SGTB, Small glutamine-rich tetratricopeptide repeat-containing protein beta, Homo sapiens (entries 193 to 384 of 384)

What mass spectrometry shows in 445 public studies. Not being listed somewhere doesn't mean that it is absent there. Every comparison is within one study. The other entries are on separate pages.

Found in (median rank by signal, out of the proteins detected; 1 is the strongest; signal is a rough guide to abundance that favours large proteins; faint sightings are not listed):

OCI-Ly1 cells: #4500 of 7900 (1 study)
HFFF-TERT fibroblasts: #4200 of 6900 (2 studies, 3000 to 5400)
H441 cells: #4500 of 7700 (2 studies, 4200 to 4800)
tumor pericytes: #3800 of 5600 (1 study)
choroid plexus organoids: #4100 of 6300 (1 study)
HFFF-TERT fibroblasts (Homo sapiens with Vaccinia virus): #4300 of 6900 (2 studies, 3100 to 5500)
SW620 cells: #4600 of 7900 (1 study)
RKO cells: #4400 of 7200 (2 studies, 4300 to 4400)
GAMG cells: #4300 of 7000 (2 studies, 4200 to 4400)
DLD-1 cells: #5100 of 9300 (2 studies, 4900 to 5200)
hepatic stellate cells: #4200 of 6400 (1 study)
LM2 cells: #4500 of 7400 (1 study)
OPM-2 cells: #4800 of 8100 (1 study)
cultured adipocytes: #4200 of 6000 (1 study)
MDA-MB-231 cells: #4400 of 6600 (7 studies, 920 to 5800)
A549 cells (Homo sapiens with Simian adenovirus Y25 with Severe acute respiratory syndrome coronavirus 2): #4400 of 6400 (1 study)
lung: #5400 of 9800 (2 studies, 5000 to 5800)
embryonic stem cells: #5200 of 9000 (3 studies, 3700 to 5400)
MCF10A cells: #5000 of 8400 (2 studies, 4900 to 5100)
iPSC-derived microglia: #4500 of 6500 (1 study)
LNCaP cells: #4900 of 7700 (2 studies, 4000 to 5800)
Calu-3 cells (Homo sapiens with Severe acute respiratory syndrome coronavirus 2): #4800 of 7500 (2 studies, 4800 to 4900)
OV81.2 cells: #4800 of 7200 (1 study)
U-87 MG cells: #4900 of 7400 (3 studies, 1800 to 5300)
retinal pigment epithelium: #4800 of 7100 (1 study)
bone marrow mesenchymal stem cells: #4800 of 7100 (1 study)
cancer cell lines: #4900 of 7300 (1 study)
A-498 cells: #4900 of 7400 (1 study)
iPSC-derived endothelial cells: #4700 of 6700 (1 study)
HMC3 cells: #5200 of 8100 (2 studies, 4800 to 5500)
A2780 cells: #5000 of 7600 (2 studies, 4900 to 5100)
RC-K8 cells: #5100 of 7800 (1 study)
1BR3-hTERT cells: #5000 of 7400 (1 study)
mobilized peripheral blood CD34+ cells: #5300 of 8300 (1 study)
WM239A cells: #4900 of 7200 (1 study)
SNU-C5 cells: #5200 of 8000 (1 study)
iPSC-derived cardiomyocytes: #6200 of 11000 (1 study)
HMy2.C1R cells: #5200 of 7700 (1 study)
embryoid bodies: #5800 of 9500 (1 study)
renal proximal tubular epithelial cells: #5200 of 7500 (1 study)
293T cells (Homo sapiens with Severe acute respiratory syndrome coronavirus 2): #5200 of 7600 (1 study)
293T cells: #5200 of 7600 (1 study)
urothelial cells: #5200 of 7500 (1 study)
cultured cancer cells: #5500 of 8300 (1 study)
SNU-C5 cells (Homo sapiens with Escherichia coli): #5800 of 9100 (1 study)
HaCaT cells: #5600 of 8400 (3 studies, 3000 to 5600)
prostate cancer cells: #6100 of 9600 (1 study)
colorectal tumor: #6200 of 10000 (1 study)
head and neck squamous cell carcinoma tumor: #6100 of 9200 (1 study)
MDA-MB-468 cells: #6700 of 11000 (1 study)
LS180 cells: #6800 of 11000 (1 study)
1321N1 cells: #7400 of 11000 (1 study)

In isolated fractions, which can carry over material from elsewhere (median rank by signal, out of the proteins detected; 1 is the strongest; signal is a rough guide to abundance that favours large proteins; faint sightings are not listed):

P493-6 cells, membranes: #400 of 2700 (1 study)
hippocampus, RIPA buffer extract: #700 of 4200 (1 study)
glioblastoma cells, mitochondria-associated membranes: #1000 of 7500 (1 study)
hippocampus, lysis buffer extract: #870 of 4300 (1 study)
fibroblasts, cytosol (Homo sapiens with Murine respirovirus): #1600 of 5900 (1 study)
fibroblasts, cytosol: #1800 of 6100 (1 study)

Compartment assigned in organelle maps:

cytosol: U2OS cells, NCI-H1568 cells, Flp-In 293 cells, HEK293 cells, SGBS preadipocytes, iNeurons

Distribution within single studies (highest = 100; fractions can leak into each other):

pleura cancer cell lines 100, haematopoietic and lymphoid cancer cell lines 63, skin cancer cell lines 61, autonomic ganglia cancer cell lines 57, down to urinary tract cancer cells 25
BT-549 cells 100, HCC1569 cells 69, HCC1187 cells 63, HCC1937 cells 49, down to MCF7 cells 35
CAL-51 cells 100, HCC38 cells 81, MDA-MB-157 cells 74, HCC1143 cells 73, down to T47D cells 31
BT-549 cells 100, MDA-MB-231 cells 85, MDA-MB-468 cells 59, SUM185PE cells 49, down to MDA-MB-453 cells 23
foreskin fibroblasts 100, induced pluripotent stem cells 32, embryoid bodies 30
foreskin fibroblasts 100, embryonic stem cells 38, embryoid bodies 31
foreskin fibroblasts 100, embryonic stem cells 55, embryoid bodies 42
SK-MEL-1 cells 100, G-361 cells 88, SK-MEL-3 cells 79, A375 cells 65, down to RPMI-7951 cells 50
HEK293T cells 100, Jurkat cells 51, SK-N-AS cells 49, CAL-33 cells 23
HEK293T cells 100, U2OS cells 90, HCT116 cells 52, RPE1 cells 45
SNU-387 cells 100, SNU-182 cells 69, Huh7 cells 53, HLE cells 52, down to PLC/PRF/5 cells 8
cancer-associated fibroblasts culture medium 100, lung cancer cell lines culture medium 51, colorectal cancer cell lines culture medium 32, pancreatic cancer cell lines culture medium 24
SNU-387 cells 100, SNU-182 cells 69, PH5CM-LTb1 cells 56, Huh7 cells 54, down to PLC/PRF/5 cells 8
SK-OV-3 cells 100, JHOC-5 cells 43, ES-2 cells 37, IGROV1 cells 37, down to A2780 cells 31
fractions of neural stem cells: cytosol 100, whole 79, nucleus 17

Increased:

ITM2B knockdown vs control — migrasomes purified from human 786-O renal carcinoma cells — 1.5-fold (n=3)
EBV infection (4 days) vs uninfected — primary B cells isolated from human peripheral blood and cultured — 1.3-fold (n=3)
EBV infection (7 days) vs uninfected — primary B cells isolated from human peripheral blood and cultured — 1.5-fold (n=3)
EBV infection (14 days) vs uninfected — primary B cells isolated from human peripheral blood and cultured — 1.3-fold (n=3)
CHIR99021 plus IFN-gamma vs untreated — concentrated conditioned medium of human bone marrow-derived multipotent stromal cells cultured in serum-free medium — 1.6-fold (n=4)
BT-549 triple-negative breast cancer cells vs non-tumorigenic MCF-10A cells — human BT-549 breast cancer cells vs human MCF-10A breast epithelial cells — 17-fold (n=9)
SARS-CoV-2 infection (24 h) vs mock — human Calu-3 cells — 1.5-fold (n=3)
day 70 vs day 0 of differentiation — human cerebral organoids derived from stem cells — 1.6-fold (n=4)
day 120 vs day 0 of differentiation — human cerebral organoids derived from stem cells — 1.9-fold (n=4)
doxycycline-induced EWSR1-FLI1 knockdown vs untreated — human CHLA-10 Ewing sarcoma cells with doxycycline-inducible EWSR1-FLI1 shRNA — 1.6-fold (n=3)
covalent PIN1 inhibitor CL41 vs DMSO — cultured human cells — 1.3-fold (n=2)
14 days of differentiation (PBS) vs undifferentiated — human neural stem cells differentiated in culture for 14 days vs human neural stem cells in culture — 1.6-fold (n=3)
doxycycline-induced EWSR1-FLI1 knockdown vs untreated — human EW-7 Ewing sarcoma cells with doxycycline-inducible EWSR1-FLI1 shRNA — 2.1-fold (n=3)
5 µM FRB44 vs untreated — patient-derived GNS166 glioma stem cells cultured as adherent neural stem cell cultures — 1.9-fold (n=4)
5 µM FRB56 vs untreated — patient-derived GNS166 glioma stem cells cultured as adherent neural stem cell cultures — 2-fold (n=4)
14 days on 3D PDMS scaffolds vs day 0 — CD34-positive hematopoietic stem cells from mobilized peripheral blood of healthy donors, expanded in vitro — 1.8-fold (n=4)
simvastatin (25 µM, 48 h) vs vehicle control — human HepG2 cells — quantified only in simvastatin (n=3, technical repeats)
Inflachromene (5 days) vs untreated — proliferative early-passage human IMR90 lung fibroblasts — 1.9-fold (n=3)
Ngn2-induced neurons (18 days) vs hiPSCs — human hiPSC-derived Ngn2-induced neurons vs human hiPSCs — 2.4-fold (n=2)
day 8 vs day 0 of neuronal differentiation — H9 human embryonic stem cells differentiating into induced neurons by NGN2 induction — 1.4-fold (n=2)
day 10 vs day 0 of neuronal differentiation — H9 human embryonic stem cells differentiating into induced neurons by NGN2 induction — 1.5-fold (n=2)
day 12 vs day 0 of neuronal differentiation — H9 human embryonic stem cells differentiating into induced neurons by NGN2 induction — 1.6-fold (n=2)
day 7 of neuronal induction vs undifferentiated iPSCs — human iPSC-derived cells carrying doxycycline-inducible NGN2, cultured feeder-free — 3.7-fold (n=3)
day 14 of neuronal induction vs undifferentiated iPSCs — human iPSC-derived cells carrying doxycycline-inducible NGN2, cultured feeder-free — 3.5-fold (n=3)
passage 0 vs day 17 of differentiation — human induced pluripotent stem cells differentiated into keratinocytes in culture — 2-fold (n=5)
1000 nM PTN vs untreated — human iPSC-derived microglia-like cells — 1.5-fold (n=4)
day 7 of neuronal differentiation vs undifferentiated iPSCs — human KOLF2.1J iPSCs differentiated into neurons in culture — 2.5-fold (n=5)
day 10 of neuronal differentiation vs undifferentiated iPSCs — human KOLF2.1J iPSCs differentiated into neurons in culture — 3.6-fold (n=5)
day 14 of neuronal differentiation vs undifferentiated iPSCs — human KOLF2.1J iPSCs differentiated into neurons in culture — 4.5-fold (n=5)
day 21 of neuronal differentiation vs undifferentiated iPSCs — human KOLF2.1J iPSCs differentiated into neurons in culture — 4.3-fold (n=5)
day 28 of neuronal differentiation vs undifferentiated iPSCs — human KOLF2.1J iPSCs differentiated into neurons in culture — 4.8-fold (n=5)
day 3 vs day 0 of doxycycline-induced NGN3 differentiation — human NGN3-inducible iPSC-derived neurons (NGN3m line) differentiated in culture — 1.5-fold (n=3)
HSV-1 (MOI 1, 5 days) vs mock infection — human iPSC-derived (KOLF2.1J) neurons differentiated for 21 days — 1.7-fold (n=3)
differentiation day 4 (96 h) vs proliferating myoblasts (day -1) — immortalized human KM155C25 skeletal muscle satellite cells — 1.3-fold (n=3)
LNCaP prostate cancer cells vs benign RWPE-1 cells, both in MEM — human LNCaP prostate cancer cells vs human RWPE-1 benign prostate epithelial cells — 1.5-fold (n=3)
compound T (48 h) vs DMSO — human LNCaP cells — 2.2-fold (n=3)
TNF (24 h) vs untreated — cultured human lung microvascular endothelial cells — 1.9-fold (n=3)
CAF-induced MDSC vs immature dendritic cells — monocyte-derived myeloid cells from healthy human blood donors — 1.6-fold (n=3)
IFN-γ (48 h) vs no IFN-γ, both with negative control siRNA — human NCI-H1944 lung adenocarcinoma cells — 1.5-fold (n=3)
IFN-γ (48 h) vs no IFN-γ, both with PTP4A1 siRNA — human NCI-H1944 lung adenocarcinoma cells — 1.5-fold (n=3)
RMC-7977 (168 h) vs DMSO — human PANC-1 pancreatic cancer cells — 1.5-fold (n=3)
JWJ-01-306 (5 days) vs DMSO — human pancreatic ductal adenocarcinoma cells — 1.7-fold (n=3)
day 8 vs day 0 of neuronal induction, 2D culture — human ReNcell neural stem cells differentiated into neurons — 1.4-fold (n=2)
KSFM vs MEM culture medium in RWPE-1 cells — human RWPE-1 benign prostate epithelial cells — 1.6-fold (n=3)
differentiated vs undifferentiated, wild type — human SH-SY5Y neuroblastoma cells — 1.5-fold (n=3)
FT671 vs DMSO, undifferentiated — human SH-SY5Y neuroblastoma cells — 2.7-fold (n=3)
500 nM decitabine vs untreated — human SKOV3-IP1 ovarian cancer cells — 1.6-fold (n=3)
SW620 vs SW480 cells — human SW620 colorectal adenocarcinoma cells vs human SW480 colorectal adenocarcinoma cells — 1.3-fold (n=3)
day 60 vs day 40 — intact dorsal forebrain-enriched telencephalic organoids grown from human H9 embryonic stem cells — 1.3-fold (n=3)
LPS + IFNγ (48 h) vs PBS control — PMA-differentiated human THP-1 macrophages — 4.7-fold (n=4)
prostratin vs untreated — human U1 promonocytic cells latently infected with HIV-1 — 1.6-fold (n=3)

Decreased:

22Rv1 prostate cancer cells vs benign RWPE-1 cells, both in MEM — human 22Rv1 prostate cancer cells vs human RWPE-1 benign prostate epithelial cells — 1.8-fold (n=3)
adrenocortical tumour vs normal adrenal tissue — adrenal gland tissue from children — 1.6-fold (n=32)
doxycycline-induced EWSR1-ERG knockdown vs untreated — human CHLA-25 Ewing sarcoma cells with doxycycline-inducible EWSR1-ERG shRNA — 2.2-fold (n=3)
conversion into adipocyte-like cells vs non-converted fibroblasts — normal human dermal fibroblasts cultured in vitro — 4.5-fold (n=6)
30 days of differentiation vs undifferentiated stem cells — human neocortex-derived neuroepithelial stem cell cultures — 2.6-fold (n=3)
60 days of differentiation vs undifferentiated stem cells — human neocortex-derived neuroepithelial stem cell cultures — 3.6-fold (n=3)
90 days of differentiation vs undifferentiated stem cells — human neocortex-derived neuroepithelial stem cell cultures — 2.7-fold (n=3)
120 days of differentiation vs undifferentiated stem cells — human neocortex-derived neuroepithelial stem cell cultures — 1.8-fold (n=2)
rosiglitazone vs solvent control — adipocytes differentiated in culture from stromal vascular fraction cells of human subcutaneous adipose tissue — 2.2-fold (n=7)
embryoid body differentiation vs undifferentiated stem cells — embryoid bodies differentiated from human HS980 embryonic stem cells vs human HS980 embryonic stem cells — 1.3-fold (n=3)
hypoxia (1% O2, 1 week) vs normoxia (21% O2) — human HEK293 wild-type cells — 1.6-fold (n=3)
HCMV infection (72 h) vs mock, in wild-type cells — human HFF-1 foreskin fibroblasts — 1.8-fold (n=4)
HCMV infection (48 h) vs mock, in ZAP knockout cells — human HFF-1 foreskin fibroblasts — 1.5-fold (n=4)
HCMV infection (72 h) vs mock, in ZAP knockout cells — human HFF-1 foreskin fibroblasts — 1.6-fold (n=4)
iPSC 201B7 vs parental dermal fibroblasts — human induced pluripotent stem cells 201B7 vs human dermal fibroblasts HDF1388 in culture — 2.8-fold (n=3)
day 17 of differentiation vs day 0 — human induced pluripotent stem cells differentiated into keratinocytes in culture — 2.5-fold (n=5)
day 7 of differentiation vs day 0 iPSCs — human Ff-I01 iPSCs differentiated into hepatocyte-like cells in 2D culture — 1.7-fold (n=3)
day 11 of differentiation vs day 0 iPSCs — human Ff-I01 iPSCs differentiated into hepatocyte-like cells in 2D culture — 1.4-fold (n=3)
day 17 of differentiation vs day 0 iPSCs — human Ff-I01 iPSCs differentiated into hepatocyte-like cells in 2D culture — 2-fold (n=2)
chronic BRAF-inhibitor resistant vs parental, both DMSO-treated — human K029A melanoma cells — 2.2-fold (n=3)
M1 polarization (LPS + IFN-gamma) vs M2 polarization (IL-4 + IL-13) — in vitro polarized macrophages derived from blood monocytes of healthy donors — 2.8-fold (n=3)
day 10 vs day 1 of differentiation, without IGF1 — primary human myotubes differentiated in culture from skeletal muscle myoblasts in serum-free medium — 1.5-fold (n=4)
100 nM IMP1088 for 18 h vs DMSO — membrane proteins enriched by Triton X-114 phase separation from human P493-6 cells — 1.9-fold (n=4)
day 59 duct-like organoids vs day 13 pancreatic progenitors — pancreatic cells differentiated in vitro from human embryonic stem cell line HUES8 — 1.5-fold (n=3)
PC3 prostate cancer cells vs benign RWPE-1 cells, both in MEM — human PC3 prostate cancer cells vs human RWPE-1 benign prostate epithelial cells — 2.3-fold (n=3)
semantic dementia vs non-demented controls — laser-microdissected grey matter of temporal cortex from human post-mortem brain — 1.5-fold (n=22)
2-bromopalmitate vs DMSO vehicle — PMA-differentiated human THP-1 macrophages stimulated with LPS and IFNγ for 3 h — 1.8-fold (n=3)

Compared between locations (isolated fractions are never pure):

CAF secretome vs colorectal cancer cell secretome — Homo sapiens culture medium — 2.7-fold higher (n=9)
cancer-associated fibroblasts vs cancer cell lines — Homo sapiens — 3.9-fold higher (n=3)
nucleus vs cytosol, resting cells — Homo sapiens CD4+ T cells — 4.4-fold lower (n=3)
membrane/organelle fraction vs cytosol, resting cells — Homo sapiens CD4+ T cells — 2.8-fold lower (n=3)
isolated cerebral vessels vs bulk cortical tissue — cortical brain tissue of healthy adult humans — 2.7-fold lower (n=4)
fibroblasts vs iPSCs — Homo sapiens — 3.1-fold higher (n=3)
foreskin fibroblasts vs H9 embryonic stem cells — Homo sapiens — 2.7-fold higher (n=3)
foreskin fibroblasts vs HS980 embryonic stem cells — Homo sapiens — 1.8-fold higher (n=3)
Huh-7 Lunet hepatoma cells vs HEK293 cells — Homo sapiens — quantified only in HEK293 (n=4)
hiPS cells vs HEK293 cells, both carrying inducible KRAB-dCas9 — Homo sapiens — 3.2-fold lower (n=3)
neurites vs somata, wild-type ZNF804A — Homo sapiens iPSC-derived cortical neurons — 1.5-fold higher (n=5)
nucleus vs whole cell input — human neural stem cells — 3.9-fold lower (n=4)
nucleus vs cytosol — human neural stem cells — 5-fold lower (n=4)
hSYN1::dTomato+ neurons vs SOX2::EGFP+ progenitors at day 60 — Homo sapiens — 1.6-fold higher (n=3)
hSYN1::dTomato+ neurons vs SOX2::EGFP+ progenitors at day 90 — Homo sapiens — 1.5-fold higher (n=3)
hSYN1::dTomato+ neurons vs SOX2::EGFP+ progenitors at day 120 — Homo sapiens — 1.4-fold higher (n=3)
fibroblast-like synoviocytes vs mesenchymal stromal cells — Homo sapiens — 1.6-fold lower (n=5)

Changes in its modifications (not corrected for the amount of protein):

S295 phosphorylation (Q96EQ0): cisplatin for 24 h vs untreated, V5-CT45 cells — human OVCAR5 ovarian cancer cells — 3.5-fold lower (n=4)
S295 phosphorylation (Q96EQ0): differentiated adipocytes (solvent) vs preadipocytes — differentiated human SGBS adipocytes at day 12 vs human SGBS preadipocytes — 6.7-fold lower (n=4)
S295 phosphorylation (Q96EQ0): SCF (8 min) vs untreated — human skin-derived mast cells cultured from skin — 4-fold higher (n=3)
S295 phosphorylation (Q96EQ0): hypoxia and glucose deprivation vs normoxia and glucose-replete — human T24 bladder cancer cells — 2.9-fold higher (n=3)
S297 phosphorylation (Q96EQ0): SARS-CoV-2 infection (24 h) vs mock — human A549-ACE2 cells — 3.3-fold higher (n=3)
S297 phosphorylation (Q96EQ0): 10% serum (10 min) vs untreated — human cardiac myocytes (HCM) in culture — 5.9-fold higher (n=4)
S297 phosphorylation (Q96EQ0): VEGFA (5 min) vs untreated — human coronary artery endothelial cells in culture — 2.8-fold higher (n=4)
S297 phosphorylation (Q96EQ0): VEGFA (15 min) vs untreated — human coronary artery endothelial cells in culture — 5.8-fold higher (n=4)
S297 phosphorylation (Q96EQ0): 10% serum (10 min) vs untreated — human HaCaT cells — 23-fold higher (n=4)
S297 phosphorylation (Q96EQ0): monkeypox virus infection (12 h) vs mock — human foreskin fibroblast HFF-1 cells — 2.8-fold higher (n=5)
S297 phosphorylation (Q96EQ0): monkeypox virus infection (24 h) vs mock — human foreskin fibroblast HFF-1 cells — 3.9-fold higher (n=5)
S297 phosphorylation (Q96EQ0): cardiac progenitor cell EVs (30 min) vs PBS — human HMEC-1 microvascular endothelial cells — 1.8-fold higher (n=3)
S297 phosphorylation (Q96EQ0): calcium ionophore-derived EVs (30 min) vs PBS — human HMEC-1 microvascular endothelial cells — 2.1-fold higher (n=3)
S297 phosphorylation (Q96EQ0): activation for 15 min vs unstimulated — human Jurkat T cells — 3.2-fold higher (n=3)
S297 phosphorylation (Q96EQ0): DYRK1A(WT)-SFB overexpression vs parental — human RPE-1 retinal pigment epithelial cells — 1.4-fold higher (n=4)
S297 phosphorylation (Q96EQ0): 2 µM rosiglitazone vs solvent control — differentiated human SGBS adipocytes at day 12 — 2.6-fold lower (n=4)
S297 phosphorylation (Q96EQ0): differentiated adipocytes (solvent) vs preadipocytes — differentiated human SGBS adipocytes at day 12 vs human SGBS preadipocytes — 7.4-fold lower (n=4)
S297 phosphorylation (Q96EQ0): LB-100 (4 µM, 12 h) vs untreated — human SW-480 colorectal adenocarcinoma cells — 3-fold higher (n=4)
S298 phosphorylation (Q96EQ0): MRTX1257 (24 h) vs DMSO — human NCI-H358 lung cancer cells — 2.5-fold lower (n=4)
S299 phosphorylation (Q96EQ0): 30 min anti-IgM stimulation vs unstimulated, both with DMSO solvent — human BL-2 Burkitt lymphoma cells — 2.1-fold higher (n=2)
S299 phosphorylation (Q96EQ0): MRTX1257 (72 h) vs DMSO — human NCI-H358 lung cancer cells — 1.5-fold lower (n=4)
S299 phosphorylation (Q96EQ0): MRTX1257 (24 h) vs DMSO — human SW837 colorectal cancer cells — 1.4-fold lower (n=4)
S299 phosphorylation (Q96EQ0): MRTX1257 (72 h) vs DMSO — human SW837 colorectal cancer cells — 1.6-fold lower (n=4)